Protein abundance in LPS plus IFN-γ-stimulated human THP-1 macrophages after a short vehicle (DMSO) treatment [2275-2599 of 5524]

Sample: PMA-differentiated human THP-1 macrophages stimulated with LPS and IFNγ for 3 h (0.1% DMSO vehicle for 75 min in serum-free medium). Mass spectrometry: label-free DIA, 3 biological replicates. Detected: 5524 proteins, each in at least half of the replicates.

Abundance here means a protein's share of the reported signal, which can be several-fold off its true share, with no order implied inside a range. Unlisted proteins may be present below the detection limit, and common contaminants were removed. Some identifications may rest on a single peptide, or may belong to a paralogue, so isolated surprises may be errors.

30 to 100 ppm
Gene	Protein id	Name
ACADS	P16219	Short-chain specific acyl-CoA dehydrogenase, mitochondrial
ACP3	P15309	Prostatic acid phosphatase
ACTN2	P35609	Alpha-actinin-2
ADAM10	O14672	Disintegrin and metalloproteinase domain-containing protein 10
AGPAT3	Q9NRZ7	1-acyl-sn-glycerol-3-phosphate acyltransferase gamma
AGTRAP	Q6RW13	Type-1 angiotensin II receptor-associated protein
AHCTF1	Q8WYP5	Protein ELYS
AK6	Q9Y3D8	Adenylate kinase isoenzyme 6
ALDH7A1	P49419	Alpha-aminoadipic semialdehyde dehydrogenase
ANKRD44	Q8N8A2	Serine/threonine-protein phosphatase 6 regulatory ankyrin repeat subunit B
APLP2	Q06481	Amyloid beta precursor like protein 2
APOE	P02649	Apolipoprotein E
ARAP1	Q96P48	Arf-GAP with Rho-GAP domain, ANK repeat and PH domain-containing protein 1
ARFGAP3	Q9NP61	ADP-ribosylation factor GTPase-activating protein 3
ARFGEF1	Q9Y6D6	Brefeldin A-inhibited guanine nucleotide-exchange protein 1
ARHGAP30	Q7Z6I6	Rho GTPase-activating protein 30
ARHGAP35	Q9NRY4	Rho GTPase-activating protein 35
ARHGEF7	Q14155	Rho guanine nucleotide exchange factor 7
ARID1B	Q8NFD5	AT-rich interactive domain-containing protein 1B
ARIH1	Q9Y4X5	E3 ubiquitin-protein ligase ARIH1
ARL6IP4	Q66PJ3	ADP-ribosylation factor-like protein 6-interacting protein 4
ARMC1	Q9NVT9	Armadillo repeat-containing protein 1
ARMC10	Q8N2F6	Armadillo repeat-containing protein 10
ARMC8	Q8IUR7	Armadillo repeat-containing protein 8
ARSA	P15289	Arylsulfatase A
ASPSCR1	Q9BZE9	Tether containing UBX domain for GLUT4
ATAD1	Q8NBU5	Outer mitochondrial transmembrane helix translocase
BABAM2	Q9NXR7	BRISC and BRCA1-A complex member 2
BAG1	Q99933	BAG family molecular chaperone regulator 1
BAZ1B	Q9UIG0	Tyrosine-protein kinase BAZ1B
BCL7C	Q8WUZ0	B-cell CLL/lymphoma 7 protein family member C
BUD31	P41223	Protein BUD31 homolog
C2	P06681	Complement C2
CASP3	P42574	Caspase-3
CBS	P35520	Cystathionine beta-synthase
CCDC12	Q8WUD4	Coiled-coil domain-containing protein 12
CCDC86	Q9H6F5	Coiled-coil domain-containing protein 86
CD109	Q6YHK3	CD109 antigen
CD38	P28907	ADP-ribosyl cyclase/cyclic ADP-ribose hydrolase 1
CDC40	O60508	Pre-mRNA-processing factor 17
CDK11B	P21127	Cyclin-dependent kinase 11B
CDS2	O95674	Phosphatidate cytidylyltransferase 2
CEBPZ	Q03701	CCAAT/enhancer-binding protein zeta
CHAMP1	Q96JM3	Chromosome alignment-maintaining phosphoprotein 1
CHERP	Q8IWX8	Calcium homeostasis endoplasmic reticulum protein
CHMP7	Q8WUX9	Charged multivesicular body protein 7
CKAP2	Q8WWK9	Cytoskeleton-associated protein 2
CLCN7	P51798	H(+)/Cl(-) exchange transporter 7
CLEC11A	Q9Y240	C-type lectin domain family 11 member A
CLN6	Q9NWW5	Ceroid-lipofuscinosis neuronal protein 6
CMPK2	Q5EBM0	UMP-CMP kinase 2, mitochondrial
CNOT10	Q9H9A5	CCR4-NOT transcription complex subunit 10
CNOT3	O75175	CCR4-NOT transcription complex subunit 3
CNOT9	Q92600	CCR4-NOT transcription complex subunit 9
COQ5	Q5HYK3	2-methoxy-6-polyprenyl-1,4-benzoquinol methylase, mitochondrial
COQ9	O75208	Ubiquinone biosynthesis protein COQ9, mitochondrial
COX6B1	P14854	Cytochrome c oxidase subunit 6B1
CPNE2	Q96FN4	Copine-2
CPQ	Q9Y646	Carboxypeptidase Q
CPSF4	O95639	Cleavage and polyadenylation specificity factor subunit 4
CRYZ	Q08257	Quinone oxidoreductase
CTDSPL2	Q05D32	CTD small phosphatase-like protein 2
CUL2	Q13617	Cullin-2
CWC15	Q9P013	Spliceosome-associated protein CWC15 homolog
CWF19L1	Q69YN2	CWF19-like protein 1
CYBC1	Q9BQA9	Cytochrome b-245 chaperone 1
CYP20A1	Q6UW02	Cytochrome P450 20A1
CYTH4	Q9UIA0	Cytohesin-4
DCAKD	Q8WVC6	Dephospho-CoA kinase domain-containing protein
DCP1A	Q9NPI6	mRNA-decapping enzyme 1A
DCTN3	O75935	Dynactin subunit 3
DCTN4	Q9UJW0	Dynactin subunit 4
DCTN6	O00399	Dynactin subunit 6
DDX56	Q9NY93	Probable ATP-dependent RNA helicase DDX56
DENND4B	O75064	DENN domain-containing protein 4B
DERA	Q9Y315	Deoxyribose-phosphate aldolase
DFFA	O00273	DNA fragmentation factor subunit alpha
DIAPH2	O60879	Protein diaphanous homolog 2
DICER1	Q9UPY3	Endoribonuclease Dicer
DOK3	Q7L591	Docking protein 3
DRG2	P55039	Developmentally-regulated GTP-binding protein 2
ECM1	Q16610	Extracellular matrix protein 1
EED	O75530	Polycomb protein EED
EEF1E1	O43324	Eukaryotic translation elongation factor 1 epsilon-1
EHHADH	Q08426	Peroxisomal bifunctional enzyme
ELL	P55199	RNA polymerase II elongation factor ELL
ELOA	Q14241	Elongin-A
EML4	Q9HC35	Echinoderm microtubule-associated protein-like 4
EPN1	Q9Y6I3	Epsin-1
EPS15L1	Q9UBC2	Epidermal growth factor receptor substrate 15-like 1
ERGIC2	Q96RQ1	Endoplasmic reticulum-Golgi intermediate compartment protein 2
ERI3	O43414	ERI1 exoribonuclease 3
EXOSC4	Q9NPD3	Exosome complex component RRP41
EXOSC7	Q15024	Exosome complex component RRP42
F13A1	P00488	Coagulation factor XIII A chain
FAM114A2	Q9NRY5	Protein FAM114A2
FAR1	Q8WVX9	Fatty acyl-CoA reductase 1
FBP1	P09467	Fructose-1,6-bisphosphatase 1
FCHO2	Q0JRZ9	F-BAR domain only protein 2
FDXR	P22570	NADPH:adrenodoxin oxidoreductase, mitochondrial
FGD3	Q5JSP0	FYVE, RhoGEF and PH domain-containing protein 3
FLOT1	O75955	Flotillin-1
GALT	P07902	Galactose-1-phosphate uridylyltransferase
GAS7	O60861	Growth arrest-specific protein 7
GATAD2A	Q86YP4	Transcriptional repressor p66-alpha
GCH1	P30793	GTP cyclohydrolase 1
GEMIN5	Q8TEQ6	Gem-associated protein 5
GGA1	Q9UJY5	ADP-ribosylation factor-binding protein GGA1
GNPAT	O15228	Dihydroxyacetone phosphate acyltransferase
GOLGA5	Q8TBA6	Golgin subfamily A member 5
GOT1	P17174	Aspartate aminotransferase, cytoplasmic
GTF2H2	Q13888	General transcription factor IIH subunit 2
HAUS8	Q9BT25	HAUS augmin-like complex subunit 8
HEATR3	Q7Z4Q2	HEAT repeat-containing protein 3
HINT3	Q9NQE9	Adenosine 5'-monophosphoramidase HINT3
HMG20A	Q9NP66	High mobility group protein 20A
HMGN5	P82970	High mobility group nucleosome-binding domain-containing protein 5
HS2ST1	Q7LGA3	Heparan sulfate 2-O-sulfotransferase 1
HVCN1	Q96D96	Voltage-gated hydrogen channel 1
IBA57	Q5T440	Iron-sulfur cluster assembly factor IBA57, mitochondrial
IDNK	Q5T6J7	Probable gluconokinase
IGBP1	P78318	Immunoglobulin-binding protein 1
IL18	Q14116	Interleukin-18
IMP4	Q96G21	U3 small nucleolar ribonucleoprotein protein IMP4
ING5	Q8WYH8	Inhibitor of growth protein 5
INTS4	Q96HW7	Integrator complex subunit 4
ITCH	Q96J02	E3 ubiquitin-protein ligase Itchy homolog
ITGA4	P13612	Integrin alpha-4
IWS1	Q96ST2	Protein IWS1 homolog
KDM1A	O60341	Lysine-specific histone demethylase 1A
KIAA0930	Q6ICG6	Uncharacterized protein KIAA0930
KIF2A	O00139	Kinesin-like protein KIF2A
KIF2C	Q99661	Kinesin-like protein KIF2C
LACC1	Q8IV20	Purine nucleoside phosphorylase LACC1
LEO1	Q8WVC0	RNA polymerase-associated protein LEO1
LIPA	P38571	Lysosomal acid lipase/cholesteryl ester hydrolase
LSM12	Q3MHD2	Protein LSM12
LSM6	P62312	U6 snRNA-associated Sm-like protein LSm6
LY75	O60449	Lymphocyte antigen 75
MAK16	Q9BXY0	Protein MAK16 homolog
MAP2K2	P36507	Dual specificity mitogen-activated protein kinase kinase 2
MAP4K4	O95819	Mitogen-activated protein kinase kinase kinase kinase 4
MAVS	Q7Z434	Mitochondrial antiviral-signaling protein
MCAT	Q8IVS2	Malonyl-CoA-acyl carrier protein transacylase, mitochondrial
MFF	Q9GZY8	Mitochondrial fission factor
MFN2	O95140	Mitofusin-2
MFSD10	Q14728	Major facilitator superfamily domain-containing protein 10
MGAT1	P26572	Alpha-1,3-mannosyl-glycoprotein 2-beta-N-acetylglucosaminyltransferase
MMGT1	Q8N4V1	ER membrane protein complex subunit 5
MMUT	P22033	Methylmalonyl-CoA mutase, mitochondrial
MOSPD2	Q8NHP6	Motile sperm domain-containing protein 2
MPDU1	O75352	Mannose-P-dolichol utilization defect 1 protein
MRPL24	Q96A35	Large ribosomal subunit protein uL24m
MRPL28	Q13084	Large ribosomal subunit protein bL28m
MRPL4	Q9BYD3	Large ribosomal subunit protein uL4m
MRPL48	Q96GC5	Large ribosomal subunit protein mL48
MRPL54	Q6P161	Large ribosomal subunit protein mL54
MRPL58	Q14197	Large ribosomal subunit protein mL62
MRPS22	P82650	Small ribosomal subunit protein mS22
MRPS30	Q9NP92	Large ribosomal subunit protein mL65
MRPS33	Q9Y291	Small ribosomal subunit protein mS33
MRPS35	P82673	Small ribosomal subunit protein mS35
MRRF	Q96E11	Ribosome-recycling factor, mitochondrial
MSI2	Q96DH6	RNA-binding protein Musashi homolog 2
MT-ATP6	P00846	ATP synthase F(0) complex subunit a
MTOR	P42345	Serine/threonine-protein kinase mTOR
MTSS1	O43312	Protein MTSS 1
NCOA5	Q9HCD5	Nuclear receptor coactivator 5
NDUFB7	P17568	NADH dehydrogenase [ubiquinone] 1 beta subcomplex subunit 7
NDUFS6	O75380	NADH dehydrogenase [ubiquinone] iron-sulfur protein 6, mitochondrial
NDUFS7	O75251	NADH dehydrogenase [ubiquinone] iron-sulfur protein 7, mitochondrial
NDUFS8	O00217	NADH dehydrogenase [ubiquinone] iron-sulfur protein 8, mitochondrial
NDUFV2	P19404	NADH dehydrogenase [ubiquinone] flavoprotein 2, mitochondrial
NEMF	O60524	Ribosome quality control complex subunit NEMF
NFYB	P25208	Nuclear transcription factor Y subunit beta
NGDN	Q8NEJ9	Neuroguidin
NIF3L1	Q9GZT8	NIF3-like protein 1
NR3C1	P04150	Glucocorticoid receptor
NRBP1	Q9UHY1	Nuclear receptor-binding protein
NSUN4	Q96CB9	5-cytosine rRNA methyltransferase NSUN4
NTPCR	Q9BSD7	Cancer-related nucleoside-triphosphatase
NUDCD3	Q8IVD9	NudC domain-containing protein 3
NUP42	O15504	Nucleoporin NUP42
OAS2	P29728	2'-5'-oligoadenylate synthase 2
OGFRL1	Q5TC84	Opioid growth factor receptor-like protein 1
OPA3	Q9H6K4	Optic atrophy 3 protein
OPLAH	O14841	5-oxoprolinase
OSTC	Q9NRP0	Oligosaccharyltransferase complex subunit OSTC
P2RX7	Q99572	P2X purinoceptor 7
PAF1	Q8N7H5	RNA polymerase II-associated factor 1 homolog
PAM16	Q9Y3D7	Mitochondrial import inner membrane translocase subunit TIM16
PARN	O95453	Poly(A)-specific ribonuclease PARN
PBXIP1	Q96AQ6	Pre-B-cell leukemia transcription factor-interacting protein 1
PDP1	Q9P0J1	[Pyruvate dehydrogenase [acetyl-transferring]]-phosphatase 1, mitochondrial
PEX11B	O96011	Peroxisomal membrane protein 11B
PHF6	Q8IWS0	PHD finger protein 6
PI4K2A	Q9BTU6	Phosphatidylinositol 4-kinase type 2-alpha
PIGK	Q92643	GPI-anchor transamidase
PIGS	Q96S52	GPI-anchor transamidase component PIGS
PIGT	Q969N2	GPI-anchor transamidase component PIGT
PIH1D1	Q9NWS0	PIH1 domain-containing protein 1
PIK3CD	O00329	Phosphatidylinositol 4,5-bisphosphate 3-kinase catalytic subunit delta isoform
PIN1	Q13526	Peptidyl-prolyl cis-trans isomerase NIMA-interacting 1
PIN4	Q9Y237	Peptidyl-prolyl cis-trans isomerase NIMA-interacting 4
PIP4K2C	Q8TBX8	Phosphatidylinositol 5-phosphate 4-kinase type-2 gamma
PLSCR1	O15162	Phospholipid scramblase 1
POLD1	P28340	DNA polymerase delta catalytic subunit
POLR1A	O95602	DNA-directed RNA polymerase I subunit RPA1
POM121	Q96HA1	Nuclear envelope pore membrane protein POM 121
PPAN	Q9NQ55	Suppressor of SWI4 1 homolog
PPIP5K2	O43314	Inositol hexakisphosphate and diphosphoinositol-pentakisphosphate kinase 2
PPM1B	O75688	Protein phosphatase 1B
PPP1R12C	Q9BZL4	Protein phosphatase 1 regulatory subunit 12C
PPP1R2	P41236	Protein phosphatase inhibitor 2
PPP4R1	Q8TF05	Serine/threonine-protein phosphatase 4 regulatory subunit 1
PPP6R3	Q5H9R7	Serine/threonine-protein phosphatase 6 regulatory subunit 3
PRKAA1	Q13131	5'-AMP-activated protein kinase catalytic subunit alpha-1
PRKAR2B	P31323	cAMP-dependent protein kinase type II-beta regulatory subunit
PRPF38B	Q5VTL8	Pre-mRNA-splicing factor 38B
PSD4	Q8NDX1	PH and SEC7 domain-containing protein 4
PSMD10	O75832	26S proteasome non-ATPase regulatory subunit 10
PSMG1	O95456	Proteasome assembly chaperone 1
PSMG2	Q969U7	Proteasome assembly chaperone 2
PSTPIP1	O43586	Proline-serine-threonine phosphatase-interacting protein 1
PTCD3	Q96EY7	Small ribosomal subunit protein mS39
PTPN2	P17706	Tyrosine-protein phosphatase non-receptor type 2
PXN	P49023	Paxillin
QTRT2	Q9H974	Queuine tRNA-ribosyltransferase accessory subunit 2
RAB11FIP1	Q6WKZ4	Rab11 family-interacting protein 1
RAB23	Q9ULC3	Ras-related protein Rab-23
RAB24	Q969Q5	Ras-related protein Rab-24
RAB44	Q7Z6P3	Ras-related protein Rab-44
RAB4B	P61018	Ras-related protein Rab-4B
RAD21	O60216	Double-strand-break repair protein rad21 homolog
RALGAPB	Q86X10	Ral GTPase-activating protein subunit beta
RANBP6	O60518	Ran-binding protein 6
RAVER1	Q8IY67	Ribonucleoprotein PTB-binding 1
RBM12B	Q8IXT5	RNA-binding protein 12B
RBM26	Q5T8P6	RNA-binding protein 26
RBM47	A0AV96	RNA-binding protein 47
RCOR1	Q9UKL0	REST corepressor 1
REEP4	Q9H6H4	Receptor expression-enhancing protein 4
REL	Q04864	Proto-oncogene c-Rel
RELB	Q01201	Transcription factor RelB
RFX5	P48382	DNA-binding protein RFX5
RHOT1	Q8IXI2	Mitochondrial Rho GTPase 1
RMDN2	Q96LZ7	Regulator of microtubule dynamics protein 2
RNASEL	Q05823	2-5A-dependent ribonuclease
RNF185	Q96GF1	E3 ubiquitin-protein ligase RNF185
RNF5	Q99942	E3 ubiquitin-protein ligase RNF5
RRM2	P31350	Ribonucleoside-diphosphate reductase subunit M2
RRP1B	Q14684	Ribosomal RNA processing protein 1 homolog B
RRP8	O43159	Ribosomal RNA-processing protein 8
RRP9	O43818	U3 small nucleolar RNA-interacting protein 2
SCYL1	Q96KG9	N-terminal kinase-like protein
SCYL2	Q6P3W7	SCY1-like protein 2
SDHAF2	Q9NX18	Succinate dehydrogenase assembly factor 2, mitochondrial
SEC23IP	Q9Y6Y8	SEC23-interacting protein
SELENOH	Q8IZQ5	Selenoprotein H
SEPHS2	Q99611	Selenide, water dikinase 2
SIL1	Q9H173	Nucleotide exchange factor SIL1
SLC1A4	P43007	Neutral amino acid transporter A
SLC27A4	Q6P1M0	Long-chain fatty acid transport protein 4
SLC30A7	Q8NEW0	Zinc transporter 7
SLC35E1	Q96K37	Solute carrier family 35 member E1
SLC4A7	Q9Y6M7	Sodium bicarbonate cotransporter 3
SMIM12	Q96EX1	Small integral membrane protein 12
SNF8	Q96H20	Vacuolar-sorting protein SNF8
SPG21	Q9NZD8	Maspardin
SPTBN1	Q01082	Spectrin beta chain, non-erythrocytic 1
SRA1	Q9HD15	Steroid receptor RNA activator 1
SRPK2	P78362	SRSF protein kinase 2
STAMBP	O95630	STAM-binding protein
STEAP3	Q658P3	Metalloreductase STEAP3
STK3	Q13188	Serine/threonine-protein kinase 3
STRN3	Q13033	Striatin-3
STS	P08842	Steryl-sulfatase
STX16	O14662	Syntaxin-16
STX5	Q13190	Syntaxin-5
SZRD1	Q7Z422	SUZ RNA-binding domain-containing
TASOR	Q9UK61	Protein TASOR
TBC1D9B	Q66K14	TBC1 domain family member 9B
TJP2	Q9UDY2	Tight junction protein 2
TKFC	Q3LXA3	Triokinase/FMN cyclase
TLR2	O60603	Toll-like receptor 2
TMBIM6	P55061	Bax inhibitor 1
TMEM70	Q9BUB7	Transmembrane protein 70, mitochondrial
TMUB1	Q9BVT8	Transmembrane and ubiquitin-like domain-containing protein 1
TNPO3	Q9Y5L0	Transportin-3
TOE1	Q96GM8	Target of EGR1 protein 1
TRAF3IP2	O43734	E3 ubiquitin ligase TRAF3IP2
TRAPPC9	Q96Q05	Trafficking protein particle complex subunit 9
TRIM33	Q9UPN9	E3 ubiquitin-protein ligase TRIM33
TRIP11	Q15643	Thyroid receptor-interacting protein 11
TRIP6	Q15654	Thyroid receptor-interacting protein 6
TRMT2A	Q8IZ69	tRNA (uracil-5-)-methyltransferase homolog A
TWF1	Q12792	Twinfilin-1
TXNRD2	Q9NNW7	Thioredoxin reductase 2, mitochondrial
UBE2E2	Q96LR5	Ubiquitin-conjugating enzyme E2 E2
UBE2Q1	Q7Z7E8	Ubiquitin-conjugating enzyme E2 Q1
UBQLN4	Q9NRR5	Ubiquilin-4
USF2	Q15853	Upstream stimulatory factor 2
USP8	P40818	Ubiquitin carboxyl-terminal hydrolase 8
USP9X	Q93008	Ubiquitin carboxyl-terminal hydrolase 9X
UTP23	Q9BRU9	rRNA-processing protein UTP23 homolog
UTP3	Q9NQZ2	Something about silencing protein 10
VAV3	Q9UKW4	Guanine nucleotide exchange factor VAV3
VCAM1	P19320	Vascular cell adhesion protein 1
VPS13C	Q709C8	Intermembrane lipid transfer protein VPS13C
VPS26B	Q4G0F5	Vacuolar protein sorting-associated protein 26B
VRK2	Q86Y07	Serine/threonine-protein kinase VRK2
VTI1B	Q9UEU0	Vesicle transport through interaction with t-SNAREs homolog 1B
WDR18	Q9BV38	WD repeat-containing protein 18
WDR33	Q9C0J8	pre-mRNA 3' end processing protein WDR33
WDR75	Q8IWA0	WD repeat-containing protein 75
XRCC1	P18887	DNA repair protein XRCC1
YARS2	Q9Y2Z4	Tyrosine--tRNA ligase, mitochondrial
YIPF3	Q9GZM5	Protein YIPF3
YIPF4	Q9BSR8	Protein YIPF4
YIPF5	Q969M3	Protein YIPF5
ZC3H11A	O75152	Zinc finger CCCH domain-containing protein 11A
ZC3H18	Q86VM9	Zinc finger CCCH domain-containing protein 18
ZNF326	Q5BKZ1	DBIRD complex subunit ZNF326
ZNF622	Q969S3	Cytoplasmic 60S subunit biogenesis factor ZNF622
ZNF691	Q5VV52	Zinc finger protein 691